BT_1227 Lipoprotein, Bacteroides thetaiotaomicron

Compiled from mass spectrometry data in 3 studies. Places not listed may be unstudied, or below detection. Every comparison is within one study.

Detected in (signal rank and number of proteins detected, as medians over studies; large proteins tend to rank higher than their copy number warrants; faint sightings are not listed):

- cultured cells  #1400 of 2200 (1 study)

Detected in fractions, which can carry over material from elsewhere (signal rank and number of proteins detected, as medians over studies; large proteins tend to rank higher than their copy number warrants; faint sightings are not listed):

- cultured cells, membranes  #380 of 3200 (1 study)

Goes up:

- glucose-6-phosphate dehydrogenase (BT1221) deletion vs wild type — outer membrane vesicles from cultures of Bacteroides thetaiotaomicron VPI-5482 — 1.5x (n=5)